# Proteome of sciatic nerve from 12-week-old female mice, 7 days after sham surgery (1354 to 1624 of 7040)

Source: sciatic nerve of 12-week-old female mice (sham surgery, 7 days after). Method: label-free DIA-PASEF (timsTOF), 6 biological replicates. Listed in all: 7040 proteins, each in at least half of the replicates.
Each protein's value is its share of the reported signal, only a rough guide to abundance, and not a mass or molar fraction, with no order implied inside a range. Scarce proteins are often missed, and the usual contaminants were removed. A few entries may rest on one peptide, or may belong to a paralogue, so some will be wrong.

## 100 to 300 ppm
Short-chain specific acyl-CoA dehydrogenase, mitochondrial (Acads); Very long-chain specific acyl-CoA dehydrogenase, mitochondrial (Acadvl); Acyl-coenzyme A thioesterase 13 (Acot13); Beta-adducin (Add2); Adenosine kinase (Adk); Adenylosuccinate lyase (Adsl); Adipocyte enhancer-binding protein 1 (Aebp1); Aldehyde dehydrogenase family 3 member A2 (Aldh3a2); Fructose-bisphosphate aldolase C (Aldoc); Amphiphysin (Amph/Bin1/Bin2).
Apolipoprotein A-II (Apoa2); Bromodomain adjacent to zinc finger domain protein 2A (Baz2a); Branched-chain-amino-acid aminotransferase, mitochondrial (Bcat2); Myc box-dependent-interacting protein 1 (Bin1); BRO1 domain-containing protein BROX (Brox); Calcium-binding protein 39-like (Cab39l); Calbindin (Calb1/Calb2); Chromobox protein homolog 3 (Cbx3); OX-2 membrane glycoprotein (Cd200); CDGSH iron-sulfur domain-containing protein 1 (Cisd1).
Creatine kinase U-type, mitochondrial (Ckmt1); Tetranectin (Clec3b); UMP-CMP kinase 2, mitochondrial (Cmpk2); Adapter molecule crk (Crk); Cysteine and glycine-rich protein 2 (Csrp2); CTP synthase 2 (Ctps2); DnaJ homolog subfamily B member 4 (Dnajb4); Dynamin-1-like protein (Dnm1l); Dynamin-3 (Dnm3); Delta(3,5)-Delta(2,4)-dienoyl-CoA isomerase, mitochondrial (Ech1).
Eukaryotic translation initiation factor 1 (Eif1); Eukaryotic translation initiation factor 3 subunit F (Eif3f); Eukaryotic translation initiation factor 3 subunit H (Eif3h); Eukaryotic translation initiation factor 3 subunit J-A (Eif3j1/Eif3j2); Eukaryotic initiation factor 4A-II (Eif4a2); Eukaryotic translation initiation factor 6 (Eif6); Elongin-B (Elob); Endoplasmic reticulum resident protein 44 (Erp44); Eukaryotic peptide chain release factor subunit 1 (Etf1); Exosome complex component RRP45 (Exosc9).
Fermitin family homolog 3 (Fermt3); Peptidyl-prolyl cis-trans isomerase FKBP9 (Fkbp9); Vascular endothelial growth factor receptor 1 (Flt1/Flt3/Flt4/…); Guanylate-binding protein 2 (Gbp2); ATPase GET3 (Get3); Glutaminase kidney isoform, mitochondrial (Gls); Neuronal membrane glycoprotein M6-a (Gpm6a); Glutathione S-transferase A4 (Gsta4); Hydroxyacylglutathione hydrolase, mitochondrial (Hagh); Heterogeneous nuclear ribonucleoprotein D-like (Hnrnpdl).
Heterogeneous nuclear ribonucleoprotein L-like (Hnrnpll); Isoleucine--tRNA ligase, mitochondrial (Iars2); Importin-5 (Ipo5); Inositol 1,4,5-trisphosphate-gated calcium channel ITPR3 (Itpr3); Cytosol aminopeptidase (Lap3); LIM and senescent cell antigen-like-containing domain protein 1 (Lims1); Lipoma-preferred partner homolog (Lpp); U6 snRNA-associated Sm-like protein LSm5 (Lsm5); Microtubule-associated protein 1 light chain 3 beta (Map1lc3b); Dual specificity mitogen-activated protein kinase kinase 4 (Map2k4).
MAP7 domain-containing protein 1 (Map7d1); Malignant T-cell-amplified sequence 1 (Mcts1); Microfibrillar-associated protein 2 (Mfap2); Myosin phosphatase Rho-interacting protein (Mprip); Ras-related protein M-Ras (Mras); NADH dehydrogenase [ubiquinone] iron-sulfur protein 4, mitochondrial (Ndufs4); NADH dehydrogenase [ubiquinone] flavoprotein 2, mitochondrial (Ndufv2); Protein Niban 1 (Niban1); NAD(P) transhydrogenase, mitochondrial (Nnt); Nuclear protein localization protein 4 homolog (Nploc4).
RNA cytosine C(5)-methyltransferase NSUN2 (Nsun2); Nucleobindin-1 (Nucb1); Phosphofurin acidic cluster sorting protein 1 (Pacs1); Serine/threonine-protein kinase PAK 2 (Pak2/Pak3); Programmed cell death protein 10 (Pdcd10); Programmed cell death protein 5 (Pdcd5); PDZ and LIM domain protein 7 (Pdlim7); Glucose 1,6-bisphosphate synthase (Pgm2l1); Perilipin-4 (Plin4); Pyridoxal phosphate homeostasis protein (Plpbp).
Phospholipid scramblase 3 (Plscr3); Polymerase delta-interacting protein 3 (Poldip3); Major prion protein (Prnp); 26S proteasome regulatory subunit 8 (Psmc5); 26S proteasome non-ATPase regulatory subunit 12 (Psmd12); 26S proteasome non-ATPase regulatory subunit 9 (Psmd9); KH domain-containing RNA-binding protein QKI (Qki); Ras-related protein Rab-6B (Rab6b); Ras-related protein Ral-B (Ralb); GTP-binding protein Rheb (Rheb).
Small ribosomal subunit protein eS27-like (Rps27l); Ribosomal protein S6 kinase alpha-1 (Rps6ka1/Rps6ka2/Rps6ka3); RNA transcription, translation and transport factor protein (RTRAF); RWD domain-containing protein 1 (Rwdd1); Protein SEC13 homolog (Sec13); Heparin cofactor 2 (Serpind1); Sideroflexin-1 (Sfxn1); Small glutamine-rich tetratricopeptide repeat-containing protein alpha (Sgta); Mitochondrial carnitine/acylcarnitine carrier protein (Slc25a20); Long-chain fatty acid transport protein 1 (Slc27a1).
Beta-1-syntrophin (Sntb1); Sorting nexin-18 (Snx18); Signal recognition particle receptor subunit beta (Srprb); Translocon-associated protein subunit beta (Ssr2); Signal transducer and activator of transcription 1 (Stat1); Protein SGT1 homolog (Sugt1); Synaptojanin-1 (Synj1); Antigen peptide transporter 2 (Tap2); Tubulointerstitial nephritis antigen-like (Tinagl1); Tight junction protein 2 (Tjp2).
Talin-2 (Tln2); Transmembrane protein 205 (Tmem205); Tropomodulin-2 (Tmod2); Translin (Tsn); Twinfilin-1 (Twf1); Ubiquitin carboxyl-terminal hydrolase isozyme L3 (Uchl3/Uchl4); WD repeat-containing protein 5 (Wdr5); Exportin-1 (Xpo1).

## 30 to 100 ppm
Alpha-1B-glycoprotein (A1bg); Acetoacetyl-CoA synthetase (Aacs); AP2-associated protein kinase 1 (Aak1); 4-aminobutyrate aminotransferase, mitochondrial (Abat); ATP-binding cassette sub-family E member 1 (Abce1); Abl interactor 1 (Abi1); Acetyl-coenzyme A synthetase, cytoplasmic (Acss2); Acylphosphatase-1 (Acyp1); ADP-ribosylhydrolase ARH1 (Adprh); Aflatoxin B1 aldehyde reductase member 2 (Akr7a2); Delta-1-pyrroline-5-carboxylate dehydrogenase, mitochondrial (Aldh4a1); Ankyrin-3 (Ank3); AP-1 complex subunit mu-1 (Ap1m1); Adipocyte plasma membrane-associated protein (Apmap); Arf-GAP with Rho-GAP domain, ANK repeat and PH domain-containing protein 1 (Arap1); ADP-ribosylation factor-like protein 6-interacting protein 1 (Arl6ip1); Argininosuccinate lyase (Asl); Ubiquitin-like-conjugating enzyme ATG3 (Atg3); Atlastin-3 (Atl3); Copper transport protein ATOX1 (Atox1); Plasma membrane calcium-transporting ATPase 4 (Atp2b4); Ataxin-2-like protein (Atxn2l); Apoptosis regulator BAX (Bax); Branched-chain-amino-acid aminotransferase, cytosolic (Bcat1); Calcium/calmodulin-dependent protein kinase type II subunit beta (Camk2b/Camk2g); Calcium/calmodulin-dependent protein kinase type II subunit gamma (Camk2g); Caprin-1 (Caprin1).
Complement factor I (Cfi); Choline O-acetyltransferase (Chat); Charged multivesicular body protein 3 (Chmp3); Cysteine and histidine-rich domain-containing protein 1 (Chordc1); C-type lectin domain family 10 member A (Clec10a); CKLF-like MARVEL transmembrane domain-containing protein 5 (Cmtm5); Contactin-1 (Cntn1); COP9 signalosome complex subunit 6 (Cops6); Carnitine O-palmitoyltransferase 2, mitochondrial (Cpt2); Exportin-2 (Cse1l); Casein kinase II subunit alpha (Csnk2a1); Chondroitin sulfate proteoglycan 4 (Cspg4); Catenin alpha-3 (Ctnna3); Cullin-1 (Cul1); DAZ-associated protein 1 (Dazap1); Probable ATP-dependent RNA helicase DDX6 (Ddx6); Sphingolipid delta(4)-desaturase DES1 (Degs1); DnaJ homolog subfamily C member 2 (Dnajc2); DnaJ homolog subfamily C member 8 (Dnajc8); Dipeptidyl peptidase 4 (Dpp4); Eukaryotic translation initiation factor 3 subunit B (Eif3b); Eukaryotic translation initiation factor 3 subunit E (Eif3e); Eukaryotic translation initiation factor 3 subunit G (Eif3g); Eukaryotic translation initiation factor 3 subunit K (Eif3k); Eukaryotic translation initiation factor 4B (Eif4b); Echinoderm microtubule-associated protein-like 1 (Eml1); Exocyst complex component 7 (Exoc7).
Peptidyl-prolyl cis-trans isomerase FKBP4 (Fkbp4); Formin-like protein 2 (Fmnl2); Formin-binding protein 1 (Fnbp1); FUN14 domain-containing protein 2 (Fundc2); Gamma-aminobutyric acid receptor-associated protein-like 2 (Gabarapl2); Guanidinoacetate N-methyltransferase (Gamt); Glycine amidinotransferase, mitochondrial (Gatm); Golgi apparatus protein 1 (Glg1); Glycolipid transfer protein (Gltp); Mannose-1-phosphate guanylyltransferase catalytic subunit beta (Gmppb); GMP synthase [glutamine-hydrolyzing] (Gmps); Glypican-1 (Gpc1); Glycerol-3-phosphate dehydrogenase 1-like protein (Gpd1l); Eukaryotic peptide chain release factor GTP-binding subunit ERF3A (Gspt1); PTB domain-containing engulfment adapter protein 1 (Gulp1); Histone H2A type 2-C (H2ac20/Hist2h2aa1); Interferon-induced transmembrane protein 3 (Ifitm3); Integrin beta-2 (Itgb2); Inosine triphosphate pyrophosphatase (Itpa); Plasma kallikrein (Klkb1); Galectin-9 (Lgals9); Leucine-rich repeat LGI family member 3 (Lgi3); Vesicular integral-membrane protein VIP36 (Lman2); Protein-lysine 6-oxidase (Lox); Alpha-2-macroglobulin receptor-associated protein (Lrpap1); Latent-transforming growth factor beta-binding protein 4 (Ltbp4); Dolichyl-diphosphooligosaccharide--protein glycosyltransferase subunit MAGT1 (Magt1).
LRP chaperone MESD (Mesd); Transport and Golgi organization protein 1 homolog (Mia3); Muscular LMNA-interacting protein (Mlip); Neprilysin (Mme); MOB kinase activator 1A (Mob1a/Mob1b); Mannose-6-phosphate isomerase (Mpi); Mitochondrial amidoxime-reducing component 1 (Mtarc1/Mtarc2); Mitochondrial carrier homolog 2 (Mtch2); Myosin-14 (Myh14); N-acetylated-alpha-linked acidic dipeptidase 2 (Naalad2); Alpha-N-acetylgalactosaminidase (Naga); NADH dehydrogenase [ubiquinone] 1 alpha subcomplex subunit 10, mitochondrial (Ndufa10); NADH dehydrogenase [ubiquinone] 1 alpha subcomplex subunit 9, mitochondrial (Ndufa9); NADH dehydrogenase [ubiquinone] 1 beta subcomplex subunit 9 (Ndufb9); Sterol-4-alpha-carboxylate 3-dehydrogenase, decarboxylating (Nsdhl); Prenylcysteine oxidase 1 (Pcyox1); Programmed cell death protein 6 (Pdcd6); PHD finger protein 24 (Phf24); Phospholipase A and acyltransferase 3 (Plaat3); 1-phosphatidylinositol 4,5-bisphosphate phosphodiesterase beta-3 (Plcb3); 5'-3' exonuclease PLD3 (Pld3); Phospholipid phosphatase 3 (Plpp3); Plastin-1 (Pls1/Pls3); Liprin-beta-1 (Ppfibp1); Serine/threonine-protein phosphatase 2A 55 kDa regulatory subunit B alpha isoform (Ppp2r2a/Ppp2r2c); Pre-mRNA-processing factor 19 (Prpf19); Ribose-phosphate pyrophosphokinase 1 (Prps1).
Paired mesoderm homeobox protein 1 (Prrx1); Prostamide/prostaglandin F synthase (Prxl2b); PC4 and SFRS1-interacting protein (Psip1); Proteasome subunit alpha type-2 (Psma2); 26S proteasome regulatory subunit 10B (Psmc6); 26S proteasome non-ATPase regulatory subunit 4 (Psmd4); Proteasome activator complex subunit 1 (Psme1); Tyrosine-protein phosphatase non-receptor type 11 (Ptpn11); Ras-related protein Rab-21 (Rab21); Arginine--tRNA ligase, cytoplasmic (Rars1); Regulator of chromosome condensation (Rcc1); Protein RER1 (Rer1); Rho-related GTP-binding protein RhoB (Rhob); Rho-related GTP-binding protein RhoC (Rhoc); Large ribosomal subunit protein eL42 (Rpl36a); Sec1 family domain-containing protein 1 (Scfd1); Serine protease inhibitor A3N (Serpina3n); Splicing factor 3B subunit 3 (Sf3b3); Endophilin-B2 (Sh3glb2); Sialoadhesin (Siglec1); Solute carrier family 12 member 2 (Slc12a2); Stromal membrane-associated protein 1 (Smap1); E3 ubiquitin-protein ligase SMURF1 (Smurf1); Small nuclear ribonucleoprotein G (Snrpg); Vinexin (Sorbs3); Sulfide:quinone oxidoreductase, mitochondrial (Sqor); Proto-oncogene tyrosine-protein kinase Src (Src).
Serine/arginine-rich splicing factor 6 (Srsf6); Sulfotransferase 1A1 (Sult1a1); TIP41-like protein (Tiprl); Voltage-gated monoatomic cation channel TMEM109 (Tmem109); Tropomodulin-3 (Tmod3); Tensin-3 (Tns3); Tumor protein D52 (Tpd52); Tripeptidyl-peptidase 1 (Tpp1); Tripeptidyl-peptidase 2 (Tpp2); Tryptase beta-2 (Tpsb2); Transformer-2 protein homolog beta (Tra2b); CCA tRNA nucleotidyltransferase 1, mitochondrial (Trnt1); Thioredoxin domain-containing protein 12 (Txndc12); Ubiquitin-fold modifier-conjugating enzyme 1 (Ufc1); Vesicle-associated membrane protein 8 (Vamp8); Vacuolar protein sorting-associated protein 26B (Vps26b); WD repeat domain phosphoinositide-interacting protein 2 (Wipi2); Y-box-binding protein 3 (Ybx3).